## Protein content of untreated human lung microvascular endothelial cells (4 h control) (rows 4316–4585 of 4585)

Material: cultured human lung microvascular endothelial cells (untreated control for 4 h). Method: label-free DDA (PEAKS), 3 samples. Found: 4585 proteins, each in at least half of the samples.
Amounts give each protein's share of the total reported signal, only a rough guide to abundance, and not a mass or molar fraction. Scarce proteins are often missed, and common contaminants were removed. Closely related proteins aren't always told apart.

| Gene | Protein | Share (ppm) | Found in |
| --- | --- | --- | --- |
| CWC27 | Spliceosome-associated protein CWC27 homolog | 11 | 3/3 |
| ACTN1 | Alpha-actinin-1 | 11 | 3/3 |
| RBMS1 | RNA-binding motif, single-stranded-interacting protein 1 | 11 | 3/3 |
| NFATC1 | Nuclear factor of activated T-cells, cytoplasmic 1 | 11 | 3/3 |
| ARHGAP35 | Rho GTPase-activating protein 35 | 11 | 3/3 |
| SCPEP1 | Retinoid-inducible serine carboxypeptidase | 11 | 3/3 |
| ATXN2 | Ataxin-2 | 11 | 3/3 |
| SDHC | Succinate dehydrogenase cytochrome b560 subunit, mitochondrial | 11 | 3/3 |
| EEFSEC | Selenocysteine-specific elongation factor | 11 | 3/3 |
| KANK2 | KN motif and ankyrin repeat domain-containing protein 2 | 11 | 3/3 |
| DPM3 | Dolichol-phosphate mannosyltransferase subunit 3 | 11 | 3/3 |
| KLC1 | Kinesin light chain 1 | 11 | 3/3 |
| YIF1B | Protein YIF1B | 11 | 3/3 |
| STAG1 | Cohesin subunit SA-1 | 11 | 3/3 |
| MARK3 | Non-specific serine/threonine protein kinase | 11 | 3/3 |
| NOMO1 | BOS complex subunit NOMO1 | 11 | 3/3 |
| PLA2G4C | Cytosolic phospholipase A2 gamma | 11 | 3/3 |
| SLC38A7 | Sodium-coupled neutral amino acid transporter 7 | 11 | 3/3 |
| AP1M2 | AP-1 complex subunit mu-2 | 11 | 3/3 |
| RRP15 | RRP15-like protein | 11 | 3/3 |
| SFN | 14-3-3 protein sigma | 10 | 3/3 |
| HAUS1 | HAUS augmin-like complex subunit 1 | 10 | 3/3 |
| NFXL1 | NF-X1-type zinc finger protein NFXL1 | 10 | 3/3 |
| WASF1 | Actin-binding protein WASF1 | 10 | 3/3 |
| ACY1 | N-acyl-L-amino-acid amidohydrolase | 10 | 3/3 |
| MTM1 | Myotubularin | 10 | 3/3 |
| SMAD1 | Mothers against decapentaplegic homolog 1 | 10 | 3/3 |
| GCAT | 2-amino-3-ketobutyrate coenzyme A ligase, mitochondrial | 10 | 3/3 |
| LAGE3 | EKC/KEOPS complex subunit LAGE3 | 10 | 3/3 |
| KCTD10 | BTB/POZ domain-containing adapter for CUL3-mediated RhoA degradation protein 3 | 10 | 3/3 |
| SCAF4 | SR-related and CTD-associated factor 4 | 10 | 3/3 |
| SLC15A4 | Solute carrier family 15 member 4 | 10 | 3/3 |
| ARMH3 | Armadillo-like helical domain-containing protein 3 | 10 | 3/3 |
| FBXL20 | F-box and leucine-rich repeat protein 20, isoform CRA_a | 10 | 3/3 |
| ANTXR1 | Anthrax toxin receptor 1 | 10 | 3/3 |
| MRPS6 | Small ribosomal subunit protein bS6m | 10 | 3/3 |
| CNOT7 | CCR4-NOT transcription complex subunit 7 | 10 | 3/3 |
| H3C1 | Histone H3.1 | 10 | 3/3 |
| PMM1 | Phosphomannomutase 1 | 10 | 3/3 |
| GM2A | Ganglioside GM2 activator | 10 | 3/3 |
| LRPPRC | Leucine-rich PPR motif-containing protein, mitochondrial | 10 | 3/3 |
| CMBL | Carboxymethylenebutenolidase homolog | 10 | 3/3 |
| ESF1 | ESF1 homolog | 10 | 3/3 |
| DNAJC17 | DnaJ homolog subfamily C member 17 | 9.9 | 3/3 |
| CTSH | Pro-cathepsin H | 9.9 | 3/3 |
| ZMYND8 | Protein kinase C-binding protein 1 | 9.9 | 3/3 |
| SMARCA2 | SWI/SNF-related matrix-associated actin-dependent regulator of chromatin subfamily A member 2 | 9.9 | 3/3 |
| KRT8 | Keratin, type II cytoskeletal 8 | 9.9 | 3/3 |
| EVA1B | Protein eva-1 homolog B | 9.9 | 3/3 |
| DNAJC16 | DnaJ homolog subfamily C member 16 | 9.8 | 3/3 |
| HECTD1 | HECT-type E3 ubiquitin transferase | 9.8 | 3/3 |
| TBC1D4 | TBC1 domain family member 4 | 9.8 | 3/3 |
| KATNAL1 | Katanin p60 ATPase-containing subunit A-like 1 | 9.8 | 3/3 |
| EIF2B4 | Translation initiation factor eIF2B subunit delta | 9.7 | 3/3 |
| ROBO4 | Roundabout homolog 4 | 9.6 | 3/3 |
| P2RX4 | P2X purinoceptor 4 | 9.6 | 3/3 |
| CYB5B | Cytochrome b5 type B | 9.6 | 3/3 |
| BRAP | BRCA1-associated protein | 9.5 | 3/3 |
| PRKAR1B | cAMP-dependent protein kinase type I-beta regulatory subunit | 9.5 | 3/3 |
| BCKDK | Branched-chain alpha-ketoacid dehydrogenase kinase | 9.5 | 3/3 |
| FRY | Protein furry homolog | 9.5 | 3/3 |
| RPL10 | 60S ribosomal protein L10 | 9.5 | 3/3 |
| UBE2E1 | Ubiquitin-conjugating enzyme E2 E1 | 9.5 | 3/3 |
| CSNK1G1 | Non-specific serine/threonine protein kinase | 9.4 | 3/3 |
| RFT1 | Man(5)GlcNAc(2)-PP-dolichol translocation protein RFT1 | 9.4 | 3/3 |
| ATPAF2 | ATP synthase mitochondrial F1 complex assembly factor 2 | 9.4 | 3/3 |
| GLMP | Glycosylated lysosomal membrane protein | 9.4 | 3/3 |
| MAMDC2 | MAM domain-containing protein 2 | 9.3 | 3/3 |
| NIPA1 | Magnesium transporter NIPA1 | 9.3 | 3/3 |
| SAFB2 | Scaffold attachment factor B2 | 9.2 | 3/3 |
| GPSM1 | G-protein-signaling modulator 1 | 9.2 | 3/3 |
| EIF1AX | Eukaryotic translation initiation factor 1A, X-chromosomal | 9.1 | 3/3 |
| PLXNA1 | Plexin-A1 | 9.1 | 3/3 |
| DBR1 | Lariat debranching enzyme | 9.1 | 3/3 |
| CHMP3 | Charged multivesicular body protein 3 | 9.1 | 3/3 |
| RNF121 | E3 ubiquitin ligase RNF121 | 9.1 | 3/3 |
| ZFYVE26 | Zinc finger FYVE domain-containing protein 26 | 9 | 3/3 |
| GYPC | Glycophorin-C | 9 | 3/3 |
| MRPS10 | Small ribosomal subunit protein uS10m | 9 | 3/3 |
| A0A3B3ITR4 | FERM domain-containing protein | 8.9 | 3/3 |
| F2RL1 | Proteinase-activated receptor 2 | 8.9 | 3/3 |
| PLGRKT | Plasminogen receptor (KT) | 8.9 | 3/3 |
| MDK | Midkine | 8.8 | 3/3 |
| SPHK1 | Sphingosine kinase 1 | 8.8 | 3/3 |
| GGA1 | ADP-ribosylation factor-binding protein GGA1 | 8.8 | 3/3 |
| WDR47 | WD repeat-containing protein 47 | 8.8 | 3/3 |
| MYL6B | Myosin light chain 6B | 8.8 | 3/3 |
| BCKDHA | 2-oxoisovalerate dehydrogenase subunit alpha, mitochondrial | 8.8 | 3/3 |
| DNAJA3 | DnaJ homolog subfamily A member 3, mitochondrial | 8.7 | 3/3 |
| PPAT | Amidophosphoribosyltransferase | 8.7 | 3/3 |
| SMARCA1 | Probable global transcription activator SNF2L1 | 8.7 | 3/3 |
| GNA14 | Guanine nucleotide-binding protein subunit alpha-14 | 8.6 | 3/3 |
| FBXL2 | F-box/LRR-repeat protein 2 | 8.6 | 3/3 |
| CLU | Clusterin | 8.5 | 3/3 |
| LIG4 | DNA ligase 4 | 8.5 | 3/3 |
| SIRPG | Signal-regulatory protein gamma | 8.5 | 3/3 |
| AGRN | Agrin | 8.4 | 3/3 |
| GOLPH3L | Golgi phosphoprotein 3-like | 8.4 | 3/3 |
| ACTB | Actin, cytoplasmic 1 | 8.4 | 3/3 |
| DYNLL1 | Dynein light chain 1, cytoplasmic | 8.3 | 2/3 |
| QSER1 | Glutamine and serine-rich protein 1 | 8.3 | 3/3 |
| BORCS7 | BLOC-1-related complex subunit 7 | 8.3 | 3/3 |
| MAP2K6 | Dual specificity mitogen-activated protein kinase kinase 6 | 8.2 | 3/3 |
| MSRB3 | Peptide-methionine (R)-S-oxide reductase | 8.2 | 3/3 |
| NEGR1 | Neuronal growth regulator 1 | 8.1 | 3/3 |
| MAN1A2 | Mannosyl-oligosaccharide 1,2-alpha-mannosidase IB | 8.1 | 3/3 |
| FMR1 | Fragile X messenger ribonucleoprotein 1 | 8.1 | 3/3 |
| IREB2 | Iron-responsive element-binding protein 2 | 8.1 | 3/3 |
| LRWD1 | Leucine-rich repeat and WD repeat-containing protein 1 | 8 | 3/3 |
| ZNRD2 | Protein ZNRD2 | 8 | 3/3 |
| ZSWIM8 | Zinc finger SWIM domain-containing protein 8 | 8 | 3/3 |
| NECAP1 | Adaptin ear-binding coat-associated protein 1 | 8 | 3/3 |
| RELB | Transcription factor RelB | 7.9 | 3/3 |
| SCO2 | Protein SCO2 homolog, mitochondrial | 7.9 | 3/3 |
| FOCAD | Focadhesin | 7.9 | 3/3 |
| ERI3 | ERI1 exoribonuclease 3 | 7.8 | 3/3 |
| HSBP1 | Heat shock factor-binding protein 1 | 7.8 | 3/3 |
| COMMD7 | COMM domain-containing protein 7 | 7.8 | 3/3 |
| TSPAN9 | Tetraspanin | 7.7 | 3/3 |
| TUBB8 | Tubulin beta-8 chain | 7.7 | 3/3 |
| EHBP1L1 | EH domain-binding protein 1-like protein 1 | 7.7 | 3/3 |
| FAM241A | Uncharacterized protein FAM241A | 7.7 | 3/3 |
| PSMA4 | Proteasome subunit alpha type-4 | 7.6 | 3/3 |
| EIF1AY | Eukaryotic translation initiation factor 1A, Y-chromosomal | 7.6 | 3/3 |
| MYL9 | Myosin regulatory light polypeptide 9 | 7.5 | 3/3 |
| ARID1A | AT-rich interactive domain-containing protein 1A | 7.5 | 3/3 |
| LGMN | Legumain | 7.5 | 3/3 |
| LRCH1 | Leucine-rich repeat and calponin homology domain-containing protein 1 | 7.5 | 3/3 |
| AKR1C1 | Aldo-keto reductase family 1 member C1 | 7.3 | 3/3 |
| ARHGAP21 | Rho GTPase-activating protein 21 | 7.3 | 3/3 |
| ELP3 | Elongator complex protein 3 | 7.3 | 3/3 |
| NDUFB1 | NADH dehydrogenase [ubiquinone] 1 beta subcomplex subunit 1 | 7.3 | 3/3 |
| E9PSI1 | Transmembrane 9 superfamily member | 7.3 | 3/3 |
| SMAD5 | Mothers against decapentaplegic homolog 5 | 7.3 | 3/3 |
| COQ9 | Ubiquinone biosynthesis protein | 7.2 | 3/3 |
| MTIF2 | Translation initiation factor IF-2, mitochondrial | 7.2 | 3/3 |
| ZNF615 | Zinc finger protein 615 | 7.2 | 3/3 |
| BCL2L1 | Apoptosis regulator Bcl-X | 7.2 | 3/3 |
| PTGR3 | Prostaglandin reductase 3 | 7.2 | 3/3 |
| CSNK1D | Casein kinase I isoform delta | 7.2 | 3/3 |
| CALD1 | Caldesmon | 7.2 | 3/3 |
| HNRNPCL2 | Heterogeneous nuclear ribonucleoprotein C-like 2 | 7.1 | 3/3 |
| HNRNPCL1 | Heterogeneous nuclear ribonucleoprotein C-like 1 | 7.1 | 3/3 |
| RNASET2 | Ribonuclease T2 | 7.1 | 3/3 |
| ZFP36L2 | mRNA decay activator protein ZFP36L2 | 7 | 3/3 |
| CASP10 | Caspase-10 | 7 | 3/3 |
| CSTF2T | Cleavage stimulation factor subunit 2 tau variant | 7 | 3/3 |
| POTEI | POTE ankyrin domain family member I | 6.9 | 3/3 |
| GTF3C5 | General transcription factor 3C polypeptide 5 | 6.7 | 3/3 |
| HNRNPA1L2 | Heterogeneous nuclear ribonucleoprotein A1-like 2 | 6.6 | 3/3 |
| TXNL4A | Thioredoxin-like protein 4A | 6.6 | 3/3 |
| MFF | Mitochondrial fission factor | 6.6 | 3/3 |
| UBE2D1 | Ubiquitin-conjugating enzyme E2 D1 | 6.4 | 3/3 |
| FUNDC2 | FUN14 domain-containing protein 2 | 6.4 | 3/3 |
| TMCC3 | Transmembrane and coiled-coil domain protein 3 | 6.4 | 3/3 |
| DDX19B | RNA helicase | 6.3 | 3/3 |
| TCF4 | Transcription factor 4 | 6.3 | 3/3 |
| MET | Hepatocyte growth factor receptor | 6.3 | 3/3 |
| PTPRK | Protein-tyrosine-phosphatase | 6.2 | 3/3 |
| FIP1L1 | Pre-mRNA 3'-end-processing factor FIP1 | 6.2 | 3/3 |
| CASP1 | Caspase-1 | 6 | 3/3 |
| MTMR10 | Myotubularin-related protein 10 | 5.9 | 3/3 |
| TUBB4A | Tubulin beta-4A chain | 5.9 | 3/3 |
| NOMO2 | BOS complex subunit NOMO2 | 5.9 | 3/3 |
| MAPK8 | Mitogen-activated protein kinase 8 | 5.9 | 3/3 |
| KDELR2 | ER lumen protein-retaining receptor 2 | 5.9 | 3/3 |
| RAB31 | Ras-related protein Rab-31 | 5.8 | 3/3 |
| SYNJ2BP | Synaptojanin-2-binding protein | 5.8 | 3/3 |
| CDK18 | Cyclin-dependent kinase 18 | 5.8 | 3/3 |
| STX10 | Syntaxin-10 | 5.7 | 3/3 |
| CD34 | Hematopoietic progenitor cell antigen CD34 | 5.7 | 3/3 |
| KTI12 | Protein KTI12 homolog | 5.7 | 3/3 |
| NR2C2AP | Nuclear receptor 2C2-associated protein | 5.7 | 3/3 |
| PPP2R5B | Serine/threonine-protein phosphatase 2A 56 kDa regulatory subunit beta isoform | 5.6 | 3/3 |
| LRRC1 | Leucine-rich repeat-containing protein 1 | 5.6 | 3/3 |
| APOO | MICOS complex subunit MIC26 | 5.5 | 3/3 |
| USP11 | Ubiquitin carboxyl-terminal hydrolase | 5.4 | 3/3 |
| SDAD1 | Protein SDA1 homolog | 5.4 | 3/3 |
| DHX8 | ATP-dependent RNA helicase DHX8 | 5.4 | 3/3 |
| TUBAL3 | Tubulin alpha chain-like 3 | 5.4 | 3/3 |
| PCDHGB7 | Protocadherin gamma-B7 | 5.4 | 3/3 |
| GRK2 | Beta-adrenergic receptor kinase 1 | 5.3 | 3/3 |
| CBFB | Core-binding factor subunit beta | 5.2 | 3/3 |
| MBNL1 | Muscleblind-like protein 1 | 5.2 | 3/3 |
| RAF1 | RAF proto-oncogene serine/threonine-protein kinase | 5.1 | 3/3 |
| SLC7A2 | Cationic amino acid transporter 2 | 5.1 | 3/3 |
| MYO10 | Unconventional myosin-X | 5.1 | 3/3 |
| CLUH | Clustered mitochondria protein homolog | 5 | 3/3 |
| SEMA6B | Semaphorin-6B | 5 | 3/3 |
| ACTA2 | Actin, aortic smooth muscle | 5 | 3/3 |
| TRIP12 | E3 ubiquitin-protein ligase TRIP12 | 4.9 | 3/3 |
| CHST14 | Carbohydrate sulfotransferase 14 | 4.9 | 3/3 |
| SYNCRIP | Heterogeneous nuclear ribonucleoprotein Q | 4.8 | 3/3 |
| POLR2G | DNA-directed RNA polymerase II subunit RPB7 | 4.7 | 3/3 |
| ATRN | Attractin | 4.7 | 3/3 |
| NPM1 | Nucleophosmin | 4.7 | 3/3 |
| SLC4A7 | Anion exchange protein | 4.6 | 3/3 |
| NFKBIE | NF-kappa-B inhibitor epsilon | 4.6 | 3/3 |
| FRMD4A | FERM domain-containing protein 4A | 4.6 | 3/3 |
| MAPK12 | Mitogen-activated protein kinase 12 | 4.6 | 3/3 |
| TMEM132A | Transmembrane protein 132A | 4.4 | 3/3 |
| STAT5A | Signal transducer and activator of transcription | 4.4 | 3/3 |
| ITGB2 | Integrin beta | 4.3 | 3/3 |
| SLC35E1 | Solute carrier family 35 member E1 | 4.2 | 3/3 |
| TUBA8 | Tubulin alpha chain | 4.1 | 3/3 |
| EPPK1 | Epiplakin | 4.1 | 3/3 |
| EPHA5 | Receptor protein-tyrosine kinase | 4 | 3/3 |
| NUDT3 | Diphosphoinositol polyphosphate phosphohydrolase 1 | 4 | 3/3 |
| AGTRAP | Type-1 angiotensin II receptor-associated protein | 3.8 | 3/3 |
| PABPC4 | Polyadenylate-binding protein 4 | 3.8 | 3/3 |
| PGAM2 | Phosphoglycerate mutase 2 | 3.8 | 3/3 |
| IQSEC1 | IQ motif and SEC7 domain-containing protein 1 | 3.7 | 3/3 |
| TUBA4A | Tubulin alpha-4A chain | 3.7 | 3/3 |
| VCAM1 | Vascular cell adhesion protein 1 | 3.6 | 3/3 |
| MYO6 | Unconventional myosin-6 | 3.6 | 2/3 |
| CLIP1 | CAP-Gly domain-containing linker protein 1 | 3.6 | 3/3 |
| C11orf54 | Ester hydrolase C11orf54 | 3.4 | 3/3 |
| MYL6 | Myosin light polypeptide 6 | 3.3 | 3/3 |
| AK5 | Adenylate kinase isoenzyme 5 | 3.1 | 2/3 |
| TMEM179B | Transmembrane protein 179B | 3.1 | 3/3 |
| RBBP6 | E3 ubiquitin-protein ligase RBBP6 | 3.1 | 3/3 |
| LIMK2 | LIM domain kinase 2 | 2.9 | 3/3 |
| PATL1 | Protein PAT1 homolog 1 | 2.9 | 3/3 |
| NEFM | 160 kDa neurofilament protein | 2.9 | 3/3 |
| SRPK2 | SRSF protein kinase 2 | 2.9 | 3/3 |
| ANTXR2 | Anthrax toxin receptor | 2.7 | 3/3 |
| TAPBPL | Tapasin-related protein | 2.7 | 3/3 |
| MT1M | Metallothionein-1M | 2.7 | 3/3 |
| RAP1B | Ras-related protein Rap-1b | 2.6 | 3/3 |
| MYO1G | Unconventional myosin-Ig | 2.6 | 3/3 |
| MAP1A | Microtubule-associated protein 1A | 2.5 | 3/3 |
| MMAA | Methylmalonic aciduria type A protein, mitochondrial | 2.5 | 3/3 |
| hCG_2043426 | RNA helicase | 2.4 | 3/3 |
| SMURF1 | E3 ubiquitin-protein ligase SMURF1 | 2.4 | 3/3 |
| ACTG1 | Actin, cytoplasmic 2 | 2.3 | 3/3 |
| TJP1 | Tight junction protein 1 | 2.3 | 3/3 |
| SLC12A6 | Solute carrier family 12 member 6 | 2.2 | 3/3 |
| MICALL2 | MICAL-like protein 2 | 2.1 | 3/3 |
| WDHD1 | WD repeat and HMG-box DNA-binding protein 1 | 2 | 3/3 |
| STX6 | Syntaxin-6 | 2 | 3/3 |
| ATP2B1 | Plasma membrane calcium-transporting ATPase 1 | 2 | 3/3 |
| RPL36A-HNRNPH2 | RPL36A-HNRNPH2 readthrough | 1.8 | 3/3 |
| RPL36A | Large ribosomal subunit protein eL42 | 1.8 | 3/3 |
| H2AX | Histone H2AX | 1.8 | 3/3 |
| RNF181 | E3 ubiquitin-protein ligase RNF181 | 1.8 | 3/3 |
| ZDHHC20 | Palmitoyltransferase | 1.7 | 3/3 |
| H2AC14 | Histone H2A type 1-J | 1.7 | 3/3 |
| RPS26P11 | Putative ribosomal protein eS26-like | 1.6 | 3/3 |
| AGO1 | Protein argonaute-1 | 1.6 | 3/3 |
| PPP2R2D | Serine/threonine-protein phosphatase 2A 55 kDa regulatory subunit B delta isoform | 1.6 | 3/3 |
| DENND3 | DENN domain-containing protein 3 | 1.3 | 3/3 |
| EPB41L1 | Band 4.1-like protein 1 | 1.3 | 3/3 |
| ANXA2 | Annexin | 1.2 | 3/3 |
| CDK2 | Cyclin-dependent kinase 2 | 1.2 | 3/3 |
| MRPL12 | Large ribosomal subunit protein bL12m | 1.2 | 3/3 |
| MZT2B | Mitotic-spindle organizing protein 2B | 1.1 | 3/3 |
| MZT2A | Mitotic-spindle organizing protein 2A | 1.1 | 3/3 |
| H3-3A | Histone H3.3 | 0.91 | 2/3 |
| H3-3B | Histone H3 | 0.91 | 2/3 |
| RBBP5 | Retinoblastoma-binding protein 5 | 0.91 | 3/3 |
| LSM3 | U6 snRNA-associated Sm-like protein LSm3 | 0.86 | 3/3 |
| ATAD3C | ATPase family AAA domain-containing protein 3C | 0.83 | 3/3 |
| ESM1 | Endothelial cell-specific molecule 1 | 0.58 | 3/3 |
| MT1H | Metallothionein-1H | 0.58 | 3/3 |
| MOB3A | MOB kinase activator 3A | 0.57 | 3/3 |
| NBEA | Neurobeachin | 0.5 | 3/3 |
| HSP90AA2P | Heat shock protein HSP 90-alpha A2 | 0.46 | 2/3 |
| H3C15 | Histone H3.2 | 0.41 | 2/3 |
| HLA-C | HLA class I histocompatibility antigen, C alpha chain | 0.37 | 2/3 |
| TUBA1C | Tubulin alpha chain | 0.31 | 2/3 |